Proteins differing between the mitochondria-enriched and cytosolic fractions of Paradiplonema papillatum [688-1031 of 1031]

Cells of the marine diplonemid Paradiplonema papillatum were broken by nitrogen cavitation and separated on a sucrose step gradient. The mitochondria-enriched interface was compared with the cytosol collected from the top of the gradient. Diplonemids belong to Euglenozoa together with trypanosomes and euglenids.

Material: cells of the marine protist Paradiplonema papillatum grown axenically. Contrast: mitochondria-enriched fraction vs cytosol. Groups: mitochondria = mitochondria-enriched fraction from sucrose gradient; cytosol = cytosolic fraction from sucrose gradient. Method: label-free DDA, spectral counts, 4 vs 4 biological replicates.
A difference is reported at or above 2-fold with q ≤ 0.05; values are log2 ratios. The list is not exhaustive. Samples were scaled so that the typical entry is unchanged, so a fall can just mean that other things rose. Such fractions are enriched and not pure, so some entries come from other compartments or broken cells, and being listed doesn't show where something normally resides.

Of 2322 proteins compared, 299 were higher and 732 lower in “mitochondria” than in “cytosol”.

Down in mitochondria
DIPPA_15717.mRNA.1: -1.9, 4/4 agree; DIPPA_02112.mRNA.1 (Stress-induced-phosphoprotein 1): -1.9, 4/4 agree; DIPPA_04963.mRNA.1 (hypothetical protein): -1.9, 4/4 agree; DIPPA_35038.mRNA.1 (hypothetical protein): -1.9, 4/4 agree; DIPPA_12097.mRNA.1: -1.8, 4/4 agree; DIPPA_31927.mRNA.1 (hypothetical protein): -1.8, 4/4 agree; DIPPA_26908.mRNA.1 (hypothetical protein): -1.8, 4/4 agree; DIPPA_23936.mRNA.1 (60S ribosomal protein L38): -1.8, 4/4 agree; DIPPA_27716.mRNA.1 (DNA-binding protein HEXBP): -1.7, 4/4 agree; DIPPA_08085.mRNA.1 (hypothetical protein): -1.7, 4/4 agree; DIPPA_70020.mRNA.1 (uS10 - 40S ribosomal protein S20): -1.6, 4/4 agree; DIPPA_01497.mRNA.1 (hypothetical protein): -1.6, 4/4 agree; DIPPA_09821.mRNA.1 (argonaute-like protein 1): -1.6, 4/4 agree; DIPPA_02596.mRNA.1: -1.5, 4/4 agree; DIPPA_09227.mRNA.1 (hypothetical protein): -1.5, 4/4 agree; DIPPA_18015.mRNA.1 (Uncharacterized protein MT3508): -1.5, 4/4 agree; DIPPA_09334.mRNA.1 (60S ribosomal protein L14-A): -1.5, 4/4 agree; DIPPA_09318.mRNA.1 (DNA ligase): -1.5, 4/4 agree.
DIPPA_27160.mRNA.1: -1.4, 4/4 agree; DIPPA_20017.mRNA.1 (Polypyrimidine tract-binding protein homolog 3): -1.4, 4/4 agree; DIPPA_26090.mRNA.1: -1.4, 4/4 agree; DIPPA_06565.mRNA.2: -1.4, 4/4 agree; DIPPA_00681.mRNA.1 (hypothetical protein): -1.3, 4/4 agree; DIPPA_35887.mRNA.1 (Polypyrimidine tract-binding protein homolog 3): -1.3, 4/4 agree; DIPPA_11061.mRNA.1: -1.3, 4/4 agree; DIPPA_09473.mRNA.1 (hypothetical protein): -1.3, 4/4 agree; DIPPA_31523.mRNA.1 (V-type proton ATPase subunit E): -1.2, 4/4 agree; DIPPA_06546.mRNA.1 (hypothetical protein): -1.2, 4/4 agree; DIPPA_14988.mRNA.1 (hypothetical protein): -1.1, 4/4 agree; DIPPA_21213.mRNA.1 (RNA-binding protein putative): -1.1, 4/4 agree; DIPPA_02413.mRNA.1: -1.0, 4/4 agree.

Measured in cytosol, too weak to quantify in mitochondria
DIPPA_07729.mRNA.1 (Protein phosphatase PP2A regulatory subunit A): 4/4 replicates; DIPPA_05791.mRNA.1 (Coatomer subunit beta'): 4/4 replicates; DIPPA_29035.mRNA.1 (26S protease regulatory subunit 7): 4/4 replicates; TR116518__c3_g1_i1__m.27004 (#MITO 0 #PFAM PF01053.15 Cys_Met_Meta_PP Cys/Met metabolism PLP-dependent enzyme): 4/4 replicates; DIPPA_11830.mRNA.1 (Putative NADP-dependent oxidoreductase YfmJ): 4/4 replicates; DIPPA_03248.mRNA.1 (hypothetical protein): 4/4 replicates; DIPPA_33802.mRNA.1 (Proteasome subunit alpha type-3): 4/4 replicates; DIPPA_21800.mRNA.1 (40S ribosomal protein S6): 4/4 replicates; DIPPA_31418.mRNA.1 (Peptidyl-prolyl cis-trans isomerase): 4/4 replicates; DIPPA_22579.mRNA.1 (Importin subunit beta-3): 4/4 replicates; DIPPA_24265.mRNA.1: 4/4 replicates; DIPPA_16542.mRNA.1 (Activator of 90 kDa heat shock protein ATPase homolog): 4/4 replicates; DIPPA_02870.mRNA.1 (2-iminobutanoate/2-iminopropanoate deaminase): 4/4 replicates; DIPPA_20604.mRNA.1 (Polypyrimidine tract-binding protein homolog 3): 4/4 replicates; DIPPA_35546.mRNA.1 (Probable glutathione S-transferase 6): 4/4 replicates; DIPPA_19139.mRNA.1 (Twinfilin): 4/4 replicates; DIPPA_06693.mRNA.1 (26S protease regulatory subunit 10B homolog A): 4/4 replicates; DIPPA_04530.mRNA.1 (Versicolorin reductase): 4/4 replicates; DIPPA_07979.mRNA.1: 4/4 replicates; DIPPA_04064.mRNA.1 (UDP-glucose 6-dehydrogenase 5): 4/4 replicates; DIPPA_21828.mRNA.1 (Glutamine--tRNA ligase): 4/4 replicates; DIPPA_01286.mRNA.1: 4/4 replicates; DIPPA_08623.mRNA.1 (Probable protein phosphatase 2C 5): 4/4 replicates; DIPPA_23421.mRNA.1 (Formate--tetrahydrofolate ligase): 4/4 replicates; DIPPA_01482.mRNA.1 (Lactoylglutathione lyase): 4/4 replicates; DIPPA_16879.mRNA.1 (Proteasome subunit beta type-1): 4/4 replicates; DIPPA_06616.mRNA.1: 4/4 replicates; DIPPA_03494.mRNA.1 (hypothetical protein): 4/4 replicates; DIPPA_05951.mRNA.1 (40S ribosomal protein SA): 4/4 replicates; DIPPA_22510.mRNA.1 (Eukaryotic translation initiation factor 3 subunit F): 4/4 replicates.
DIPPA_58675.mRNA.1 (Cystathionine beta-synthase): 4/4 replicates; DIPPA_18299.mRNA.1 (hypothetical protein): 4/4 replicates; DIPPA_26607.mRNA.1 (Malate dehydrogenase glyoxysomal): 4/4 replicates; DIPPA_23876.mRNA.1 (hypothetical protein): 4/4 replicates; DIPPA_70019.mRNA.1 (hypothetical conserved protein): 4/4 replicates; DIPPA_06996.mRNA.1 (hypothetical protein): 4/4 replicates; DIPPA_18304.mRNA.1 (Proteasome subunit alpha type-1): 4/4 replicates; DIPPA_17801.mRNA.1 (hypothetical protein): 4/4 replicates; DIPPA_15406.mRNA.1 (Eukaryotic translation initiation factor 3 subunit M): 4/4 replicates; DIPPA_19068.mRNA.1 (Proteasome subunit alpha type-4): 4/4 replicates; DIPPA_14229.mRNA.1 (26S proteasome non-ATPase regulatory subunit 2 homolog A): 4/4 replicates; DIPPA_05869.mRNA.1 (60S ribosomal protein L22): 4/4 replicates; DIPPA_06130.mRNA.1 (Glyoxylase B2): 4/4 replicates; DIPPA_14424.mRNA.1 (Serine-threonine kinase receptor-associated protein): 4/4 replicates; DIPPA_01692.mRNA.1 (Histidinol dehydrogenase): 4/4 replicates; DIPPA_16372.mRNA.1 (Glutathione S-transferase 4): 4/4 replicates; DIPPA_30776.mRNA.1 (Calcium-binding protein NCSA): 4/4 replicates; DIPPA_31065.mRNA.1 (Aldose reductase A): 4/4 replicates; DIPPA_22099.mRNA.1 (Coatomer subunit delta-1): 4/4 replicates; DIPPA_05844.mRNA.1: 4/4 replicates; DIPPA_13285.mRNA.1 (hypothetical protein): 4/4 replicates; DIPPA_22075.mRNA.1: 4/4 replicates; DIPPA_20594.mRNA.1 (Phenylalanine--tRNA ligase alpha subunit cytoplasmic): 4/4 replicates; DIPPA_10404.mRNA.1 (Uridine 5'-monophosphate synthase): 4/4 replicates; DIPPA_08210.mRNA.1 (conserved hypothetical protein): 4/4 replicates; DIPPA_19911.mRNA.1 (Phenylalanine--tRNA ligase beta subunit): 4/4 replicates; DIPPA_28018.mRNA.1 (FK506-binding protein 4): 4/4 replicates; DIPPA_31379.mRNA.1 (Glutathione S-transferase 1): 4/4 replicates; DIPPA_00606.mRNA.1 (hypothetical protein DQ04_01031100): 4/4 replicates; DIPPA_08621.mRNA.1 (N-terminal acetyltransferase A complex subunit nat1): 4/4 replicates.
DIPPA_34501.mRNA.1 (Proteasome subunit beta type-5): 4/4 replicates; DIPPA_12572.mRNA.1 (Thioredoxin-1): 4/4 replicates; DIPPA_14427.mRNA.1 (UPF0585 protein CG18661): 4/4 replicates; DIPPA_12059.mRNA.1 (Glutamine synthetase): 4/4 replicates; DIPPA_35068.mRNA.1 (26S proteasome non-ATPase regulatory subunit 4 homolog): 4/4 replicates; DIPPA_01137.mRNA.1 (Protein elav): 4/4 replicates; DIPPA_24841.mRNA.1 (40S ribosomal protein S19-1): 4/4 replicates; DIPPA_31120.mRNA.1 (Casein kinase II subunit alpha): 4/4 replicates; DIPPA_35941.mRNA.1 (Cytidylate kinase): 4/4 replicates; DIPPA_22545.mRNA.1 (hypothetical protein): 4/4 replicates; DIPPA_31376.mRNA.1 (hypothetical protein): 4/4 replicates; DIPPA_14778.mRNA.1 (Catalase-peroxidase 1): 4/4 replicates; DIPPA_08935.mRNA.1 (Inositol-3-phosphate synthase): 4/4 replicates; DIPPA_17896.mRNA.1 (hypothetical protein): 4/4 replicates; DIPPA_06212.mRNA.1 (Protein elav): 4/4 replicates; DIPPA_10992.mRNA.1: 4/4 replicates; DIPPA_16347.mRNA.1 (26S proteasome non-ATPase regulatory subunit 1 homolog B): 4/4 replicates; DIPPA_03370.mRNA.1 (Glutathione reductase chloroplastic/mitochondrial): 4/4 replicates; DIPPA_18478.mRNA.1: 4/4 replicates; DIPPA_24826.mRNA.1 (40S ribosomal protein S28-B): 4/4 replicates; DIPPA_15073.mRNA.1: 4/4 replicates; DIPPA_05588.mRNA.1 (Eukaryotic translation initiation factor 2 subunit beta): 4/4 replicates; DIPPA_08748.mRNA.1 (Endo-1 4-beta-xylanase B): 4/4 replicates; DIPPA_11231.mRNA.1 (Splicing factor U2af small subunit B): 4/4 replicates; DIPPA_29860.mRNA.1 (Protein phosphatase 2C): 4/4 replicates; DIPPA_07360.mRNA.1 (26S protease regulatory subunit 4 homolog): 4/4 replicates; DIPPA_01472.mRNA.1: 4/4 replicates; DIPPA_06165.mRNA.1 (Putative proline--tRNA ligase C19C7.06): 4/4 replicates; DIPPA_27993.mRNA.1 (Triphosphate tunel metalloenzyme 3): 4/4 replicates; DIPPA_19890.mRNA.1 (hypothetical protein): 4/4 replicates.
DIPPA_01855.mRNA.1 (Phosphoenolpyruvate carboxykinase): 4/4 replicates; DIPPA_23817.mRNA.1 (p25-alpha putative): 4/4 replicates; DIPPA_28098.mRNA.1 (dUTP diphosphatase): 4/4 replicates; DIPPA_09482.mRNA.1 (60S ribosomal protein L35a): 4/4 replicates; DIPPA_31499.mRNA.1 (Calcineurin subunit A): 4/4 replicates; DIPPA_35792.mRNA.1 (Protein sum2): 4/4 replicates; DIPPA_34975.mRNA.1 (Disulfide-bond oxidoreductase YghU): 4/4 replicates; DIPPA_16423.mRNA.1 (Thioredoxin reductase SEP1): 4/4 replicates; DIPPA_20614.mRNA.1: 4/4 replicates; DIPPA_27768.mRNA.1 (conserved Plasmodium protein unknown function): 4/4 replicates; DIPPA_11149.mRNA.1 (Eukaryotic translation initiation factor 3 subunit K): 4/4 replicates; DIPPA_04884.mRNA.1: 4/4 replicates; DIPPA_29524.mRNA.1 (Thiamine biosynthesis multifunctional protein ThiED): 4/4 replicates; DIPPA_08737.mRNA.1 (Eukaryotic translation initiation factor 3 subunit D-1): 4/4 replicates; DIPPA_02447.mRNA.1 (Coatomer subunit beta-2): 4/4 replicates; DIPPA_02558.mRNA.1 (Eukaryotic translation initiation factor 4E): 4/4 replicates; DIPPA_10326.mRNA.1: 4/4 replicates; DIPPA_18115.mRNA.1 (60S ribosomal protein L8-1): 4/4 replicates; DIPPA_32492.mRNA.1 (E3 ubiquitin ligase complex SCF subunit scon-3): 4/4 replicates; DIPPA_01113.mRNA.1 (NAD-dependent epimerase/dehydratase family protein): 4/4 replicates; DIPPA_18760.mRNA.1 (hypothetical protein): 4/4 replicates; DIPPA_09112.mRNA.1 (26S proteasome non-ATPase regulatory subunit 13 homolog A): 4/4 replicates; DIPPA_21444.mRNA.1 (hypothetical protein): 4/4 replicates; TR37554__c2_g1_i1__m.4638 (#MITO 0 #PFAM PF04417.7 DUF501 Protein of unknown function (DUF501) #BLASTP_UNIREF90 -): 4/4 replicates; DIPPA_11401.mRNA.1 (Cystatin-A2): 4/4 replicates; DIPPA_23053.mRNA.1 (Putative serine/threonine-protein kinase A): 4/4 replicates; DIPPA_21241.mRNA.1 (NADP-dependent alcohol dehydrogenase C 1): 4/4 replicates; DIPPA_15563.mRNA.1 (hypothetical protein): 4/4 replicates; DIPPA_00096.mRNA.1 (Ubiquitin carboxyl-terminal hydrolase 13): 4/4 replicates; DIPPA_12990.mRNA.1 (Chaperone protein dnaJ 2): 4/4 replicates.
DIPPA_07484.mRNA.1 (26S protease regulatory subunit 8 homolog B): 4/4 replicates; DIPPA_08877.mRNA.1 (hypothetical protein): 4/4 replicates; DIPPA_29840.mRNA.1 (26S proteasome regulatory subunit RPN13): 4/4 replicates; DIPPA_03380.mRNA.1 (Peptidyl-prolyl cis-trans isomerase FKBP12): 4/4 replicates; DIPPA_31248.mRNA.1 (5-methyltetrahydropteroyltriglutamate--homocysteine methyltransferase): 4/4 replicates; DIPPA_20816.mRNA.1 (Probable protein phosphatase 2C T23F11.1): 4/4 replicates; DIPPA_32345.mRNA.1: 4/4 replicates; DIPPA_00911.mRNA.1: 3/4 replicates; DIPPA_25713.mRNA.1 (Methylthioribose-1-phosphate isomerase): 4/4 replicates; DIPPA_08987.mRNA.1 (hypothetical protein): 3/4 replicates; DIPPA_35141.mRNA.1 (26S protease regulatory subunit 6A homolog): 4/4 replicates; DIPPA_32809.mRNA.1 (Phosphoglycerate kinase glycosomal): 4/4 replicates; DIPPA_08795.mRNA.1 (RuvB-like helicase 2): 4/4 replicates; DIPPA_01767.mRNA.1 (eIF-2-alpha kinase activator GCN1): 4/4 replicates; DIPPA_12732.mRNA.1: 4/4 replicates; DIPPA_03059.mRNA.1: 4/4 replicates; DIPPA_29508.mRNA.1 (Glutamate decarboxylase): 4/4 replicates; DIPPA_70092.mRNA.1 (Uncharacterized protein): 4/4 replicates; DIPPA_27190.mRNA.1 (26S protease regulatory subunit 6B homolog): 4/4 replicates; DIPPA_07311.mRNA.1 (hypothetical protein): 4/4 replicates; DIPPA_02074.mRNA.1 (Cyclase-associated protein 1): 4/4 replicates; DIPPA_51768.mRNA.1 (Uncharacterized protein): 4/4 replicates; DIPPA_25421.mRNA.1: 4/4 replicates; DIPPA_16046.mRNA.1 (Proteasome subunit beta type-4): 4/4 replicates; DIPPA_31647.mRNA.1 (Phosphoribosylamine--glycine ligase): 4/4 replicates; DIPPA_04233.mRNA.1 (FK506-binding protein 5): 4/4 replicates; DIPPA_23054.mRNA.1 (Peptidyl-prolyl cis-trans isomerase ESS1): 4/4 replicates; DIPPA_33209.mRNA.1 (Cold shock domain-containing protein 4): 4/4 replicates; DIPPA_29986.mRNA.1 (Kynureninase): 4/4 replicates; DIPPA_05873.mRNA.1: 4/4 replicates.
DIPPA_25976.mRNA.1 (hypothetical protein): 4/4 replicates; DIPPA_17700.mRNA.1 (Cystathionine beta-lyase chloroplastic): 4/4 replicates; DIPPA_32377.mRNA.1 (GTP-binding protein 128up): 4/4 replicates; DIPPA_29442.mRNA.1 (Adenine phosphoribosyltransferase): 4/4 replicates; DIPPA_13815.mRNA.1 (26S proteasome non-ATPase regulatory subunit 11): 4/4 replicates; DIPPA_06855.mRNA.1 (ATPase ASNA1 homolog): 4/4 replicates; DIPPA_30431.mRNA.1 (Protein BOBBER 1): 4/4 replicates; DIPPA_30127.mRNA.1 (Protein costars): 4/4 replicates; DIPPA_22055.mRNA.1 (Regulator of nonsense transcripts 1 homolog): 4/4 replicates; DIPPA_01639.mRNA.1 (Protein wos2): 4/4 replicates; DIPPA_18518.mRNA.1 (Leucine aminopeptidase 1): 4/4 replicates; DIPPA_16649.mRNA.1 (scyllo-inositol 2-dehydrogenase (NAD(+))): 4/4 replicates; DIPPA_26148.mRNA.1 (L-galactose dehydrogenase): 4/4 replicates; DIPPA_31915.mRNA.1: 4/4 replicates; DIPPA_21117.mRNA.1 (Ubiquitin-conjugating enzyme E2 36): 4/4 replicates; DIPPA_07078.mRNA.1 (Probable 26S proteasome non-ATPase regulatory subunit 8): 4/4 replicates; DIPPA_23755.mRNA.1 (Putative nucleosome assembly protein C364.06): 4/4 replicates; DIPPA_07861.mRNA.1 (Serine/threonine-protein phosphatase 2B catalytic subunit): 4/4 replicates; DIPPA_17141.mRNA.1 (hypothetical protein): 4/4 replicates; DIPPA_12962.mRNA.1 (Adenylosuccinate lyase): 4/4 replicates; DIPPA_23469.mRNA.1 (hypothetical protein): 4/4 replicates; DIPPA_12544.mRNA.1 (Putative NADP-dependent oxidoreductase YfmJ): 4/4 replicates; DIPPA_55672.mRNA.1 (Putative uncharacterized protein): 4/4 replicates; DIPPA_00832.mRNA.1 (cAMP-dependent protein kinase regulatory subunit): 4/4 replicates; DIPPA_20599.mRNA.1 (Glutathione synthetase): 4/4 replicates; DIPPA_08028.mRNA.1 (Extracellular signal-regulated kinase 1): 4/4 replicates; DIPPA_33543.mRNA.1 (hypothetical protein): 4/4 replicates; DIPPA_00069.mRNA.3: 4/4 replicates; DIPPA_33558.mRNA.1 (Signal recognition particle subunit SRP68): 4/4 replicates; DIPPA_10758.mRNA.1 (3-oxoacyl-[acyl-carrier protein] reductase reductase (fabG, OAR1) short chain dehydrogenase): 4/4 replicates.
DIPPA_12607.mRNA.1: 4/4 replicates; DIPPA_15988.mRNA.1 (La-related protein CG11505): 4/4 replicates; DIPPA_28810.mRNA.1 (Actin-interacting protein 1): 4/4 replicates; DIPPA_24970.mRNA.1 (Eukaryotic translation initiation factor 5B): 4/4 replicates; DIPPA_26950.mRNA.1: 4/4 replicates; DIPPA_28404.mRNA.1 (GDP-mannose 4 6 dehydratase 2): 4/4 replicates; DIPPA_10948.mRNA.1 (hypothetical protein): 4/4 replicates; DIPPA_22507.mRNA.1 (Phosphoribosylaminoimidazole-succinocarboxamide synthase): 4/4 replicates; DIPPA_03131.mRNA.1 (hypothetical protein DQ04_05091010 partial): 4/4 replicates; DIPPA_10725.mRNA.1 (hypothetical protein): 4/4 replicates; DIPPA_27067.mRNA.1 (hypothetical protein unknown function): 4/4 replicates; DIPPA_28325.mRNA.1 (RuvB-like helicase 1): 4/4 replicates; DIPPA_27181.mRNA.1 (60S ribosomal protein L34): 4/4 replicates; DIPPA_21385.mRNA.1 (26S proteasome non-ATPase regulatory subunit 3): 4/4 replicates; DIPPA_15216.mRNA.1 (26S proteasome non-ATPase regulatory subunit 12): 4/4 replicates; DIPPA_06098.mRNA.1 (Probable maleylacetoacetate isomerase 2): 4/4 replicates; DIPPA_22432.mRNA.1 (3-oxoacyl-[acyl-carrier-protein] reductase FabG): 4/4 replicates; DIPPA_20940.mRNA.1 (26S proteasome non-ATPase regulatory subunit 6 homolog): 4/4 replicates; DIPPA_30806.mRNA.1 (60S ribosomal protein L44): 4/4 replicates; DIPPA_14521.mRNA.1 (viral life cyclerelated protein): 4/4 replicates; DIPPA_63029.mRNA.1: 4/4 replicates; DIPPA_34828.mRNA.1: 4/4 replicates; DIPPA_07114.mRNA.1 (Vacuolar protein sorting-associated protein 35B): 4/4 replicates; DIPPA_20183.mRNA.1 (Probable catechol O-methyltransferase 1): 4/4 replicates; DIPPA_13368.mRNA.1 (Cystatin-A2): 4/4 replicates; DIPPA_11662.mRNA.1 (Coatomer subunit gamma-2): 4/4 replicates; DIPPA_29837.mRNA.1 (Glutaredoxin-C3): 4/4 replicates; DIPPA_03000.mRNA.1 (hypothetical protein): 4/4 replicates; DIPPA_00410.mRNA.1 (Deoxyribose-phosphate aldolase 1): 4/4 replicates; DIPPA_05496.mRNA.1: 4/4 replicates.
DIPPA_70188.mRNA.1 (hypothetical protein): 4/4 replicates; DIPPA_18776.mRNA.1 (Methionine--tRNA ligase): 4/4 replicates; DIPPA_24661.mRNA.1 (putative translation elongation factor 1-beta): 4/4 replicates; DIPPA_13683.mRNA.1 (Serine/threonine-protein phosphatase BSL3): 4/4 replicates; DIPPA_05919.mRNA.1 (Phenylalanine--tRNA ligase beta subunit): 4/4 replicates; DIPPA_29168.mRNA.1 (Polyadenylate-binding protein 2): 4/4 replicates; DIPPA_28135.mRNA.1: 4/4 replicates; DIPPA_15741.mRNA.1 (UPF0613 protein PB24D3.06c): 4/4 replicates; DIPPA_03224.mRNA.1: 4/4 replicates; DIPPA_11387.mRNA.1 (hypothetical protein DQ04_10551020): 4/4 replicates; DIPPA_13986.mRNA.1 (26S proteasome non-ATPase regulatory subunit 7 homolog B): 4/4 replicates; DIPPA_33550.mRNA.1 (Protein LSM12): 4/4 replicates; DIPPA_04528.mRNA.1 (Probable proteasome subunit beta type-2): 4/4 replicates; DIPPA_04068.mRNA.1 (hypothetical protein): 4/4 replicates; DIPPA_03090.mRNA.1 (Peroxiredoxin-2E-2 chloroplastic): 4/4 replicates; DIPPA_05735.mRNA.1 (Ubiquitin carboxyl-terminal hydrolase): 4/4 replicates; DIPPA_12456.mRNA.1 (hypothetical protein): 4/4 replicates; DIPPA_25202.mRNA.1 (Calcineurin subunit B): 4/4 replicates; DIPPA_26236.mRNA.1 (Threonine synthase): 4/4 replicates; DIPPA_20300.mRNA.1 (Phosphomannomutase): 4/4 replicates; DIPPA_05264.mRNA.1 (Importin subunit beta-1): 4/4 replicates; TR15680__c1_g1_i1__m.1542 (#MITO 1 Predotar #PFAM PF03747.9 ADP_ribosyl_GH ADP-ribosylglycohydrolase #BLASTP_UNIREF90 2e-32 Putative uncharacterized protein): 4/4 replicates; DIPPA_35362.mRNA.1 (Uncharacterized RNA-binding protein C328.05): 4/4 replicates; DIPPA_01434.mRNA.1 (Uroporphyrinogen decarboxylase): 4/4 replicates; DIPPA_02464.mRNA.1 (Glutathione S-transferase): 4/4 replicates; DIPPA_02379.mRNA.1: 4/4 replicates; DIPPA_32792.mRNA.1 (hypothetical protein): 4/4 replicates; DIPPA_28526.mRNA.1 (Probable coatomer subunit zeta): 4/4 replicates; DIPPA_16119.mRNA.1 (hypothetical protein): 4/4 replicates; DIPPA_03221.mRNA.1 (Phosphoserine aminotransferase): 4/4 replicates.
DIPPA_19245.mRNA.1 (ADP-ribosylation factor): 4/4 replicates; DIPPA_08451.mRNA.1 (Calcineurin subunit B): 4/4 replicates; DIPPA_05219.mRNA.1: 4/4 replicates; DIPPA_23194.mRNA.1 (Eukaryotic translation initiation factor 5A-3): 4/4 replicates; DIPPA_09620.mRNA.1 (Vacuolar protein sorting-associated protein 29): 4/4 replicates; DIPPA_01577.mRNA.1 (Putative inositol monophosphatase 3): 4/4 replicates; DIPPA_06884.mRNA.1 (Ubiquitin carboxyl-terminal hydrolase 2): 4/4 replicates; DIPPA_04109.mRNA.1: 4/4 replicates; DIPPA_35493.mRNA.1 (60S ribosomal protein L28): 4/4 replicates; DIPPA_31780.mRNA.1: 4/4 replicates; DIPPA_16464.mRNA.1 (Fatty acid synthase subunit beta (FAS I)): 4/4 replicates; DIPPA_22794.mRNA.1 (Dynein assembly factor with WDR repeat domains 1): 4/4 replicates; DIPPA_11651.mRNA.1 (hypothetical protein): 4/4 replicates; DIPPA_18244.mRNA.1 (Serine/threonine-protein phosphatase 2A regulatory subunit pppA): 4/4 replicates; DIPPA_10818.mRNA.1 (hypothetical protein): 4/4 replicates; DIPPA_12309.mRNA.1 (Carbonic anhydrase): 4/4 replicates; DIPPA_20032.mRNA.1 (Proteasome subunit beta type-2): 4/4 replicates; DIPPA_23659.mRNA.1 (uncharacterized protein): 4/4 replicates; DIPPA_34567.mRNA.1 (hypothetical protein): 4/4 replicates; DIPPA_22750.mRNA.1 (hypothetical protein): 4/4 replicates; DIPPA_27036.mRNA.1: 4/4 replicates; DIPPA_16024.mRNA.1 (Calbindin-32): 4/4 replicates; DIPPA_08009.mRNA.1 (Serine/threonine-protein phosphatase 4 regulatory subunit 2): 4/4 replicates; DIPPA_00968.mRNA.1 (Ubiquitin thioesterase OTU1): 4/4 replicates; DIPPA_17096.mRNA.1 (hypothetical protein): 4/4 replicates; DIPPA_06629.mRNA.1 (Peptidyl-prolyl cis-trans isomerase CYP19-1): 4/4 replicates; DIPPA_08432.mRNA.1 (Tryptophan--tRNA ligase cytoplasmic): 4/4 replicates; DIPPA_31845.mRNA.1 (60S ribosomal protein L7-2): 4/4 replicates; DIPPA_10012.mRNA.1 (Probable nucleoredoxin 1): 4/4 replicates; DIPPA_15126.mRNA.1 (Cysteine-rich receptor-like protein kinase 40): 4/4 replicates.
DIPPA_04581.mRNA.1 (Reticulocyte-binding protein 2 homolog a): 4/4 replicates; DIPPA_09178.mRNA.1 (Folic acid synthesis protein FOL1): 4/4 replicates; DIPPA_02289.mRNA.1: 4/4 replicates; DIPPA_14395.mRNA.1 (hypothetical protein): 4/4 replicates; DIPPA_34920.mRNA.1 (hypothetical protein): 4/4 replicates; DIPPA_20064.mRNA.1 (Vegetative incompatibility protein HET-E-1): 4/4 replicates; DIPPA_08510.mRNA.1 (Aspartate aminotransferase): 4/4 replicates; DIPPA_26988.mRNA.1 (Glutathione S-transferase class-mu 26 kDa isozyme 1): 4/4 replicates; DIPPA_22586.mRNA.1 (Probable RNA-binding protein sce3): 4/4 replicates; DIPPA_29826.mRNA.1 (Glutaredoxin-C2): 4/4 replicates; DIPPA_20806.mRNA.1 (Glycylpeptide N-tetradecanoyltransferase 1): 4/4 replicates; DIPPA_04479.mRNA.1 (Protein unc-119): 4/4 replicates; DIPPA_59722.mRNA.1 (Hydroxyacylglutathione hydrolase): 4/4 replicates; DIPPA_13864.mRNA.1: 4/4 replicates; DIPPA_04539.mRNA.1 (L-2-aminoadipate reductase large subunit): 4/4 replicates; DIPPA_10892.mRNA.1 (Hercynine oxygenase): 4/4 replicates; DIPPA_23427.mRNA.1 (N-terminal acetyltransferase A complex catalytic subunit ard1): 4/4 replicates; DIPPA_12226.mRNA.1 (Probable NAD(P)H-dependent D-xylose reductase xyl1): 4/4 replicates; DIPPA_27953.mRNA.1 (hypothetical protein): 4/4 replicates; DIPPA_00202.mRNA.1 (Putative arsenite methyltransferase): 4/4 replicates; DIPPA_04995.mRNA.1 (Cell differentiation protein rcd1): 4/4 replicates; DIPPA_02099.mRNA.1: 4/4 replicates; DIPPA_16921.mRNA.1 (hypothetical protein): 4/4 replicates; DIPPA_17752.mRNA.1 (Probable 3-mercaptopyruvate sulfurtransferase): 4/4 replicates; DIPPA_14004.mRNA.1 (Polypyrimidine tract-binding protein homolog 3): 4/4 replicates; DIPPA_25878.mRNA.1 (Leishmanolysin homolog): 4/4 replicates; DIPPA_11350.mRNA.1 (hypothetical protein): 4/4 replicates; DIPPA_13768.mRNA.1 (AP-4 complex subunit mu): 4/4 replicates; DIPPA_12562.mRNA.1 (Polyadenylate-binding protein RBP45): 4/4 replicates; DIPPA_34500.mRNA.1 (Ubiquitin carboxyl-terminal hydrolase 14): 4/4 replicates.
DIPPA_11852.mRNA.1 (Cysteine and histidine-rich domain-containing protein): 4/4 replicates; DIPPA_09774.mRNA.1 (hypothetical protein): 4/4 replicates; DIPPA_26140.mRNA.1 (Ribonucleoside-diphosphate reductase small chain): 4/4 replicates; DIPPA_28092.mRNA.1 (hypothetical protein): 4/4 replicates; DIPPA_33651.mRNA.1 (DEAD-box ATP-dependent RNA helicase 25): 4/4 replicates; DIPPA_15179.mRNA.1 (hypothetical protein): 4/4 replicates; DIPPA_07830.mRNA.1 (Probable 6-phosphogluconolactonase): 4/4 replicates; DIPPA_23246.mRNA.1 (Probable ubiquitin-conjugating enzyme E2 R521): 4/4 replicates; DIPPA_15808.mRNA.1 (DNA-binding protein YN1551_1057): 4/4 replicates; DIPPA_00413.mRNA.1: 4/4 replicates; DIPPA_21587.mRNA.1 (U1 small nuclear ribonucleoprotein 70 kDa): 4/4 replicates; DIPPA_09999.mRNA.1 (Protein translation factor SUI1 homolog): 4/4 replicates; DIPPA_08963.mRNA.1 (hypothetical protein AMSG_04703): 4/4 replicates.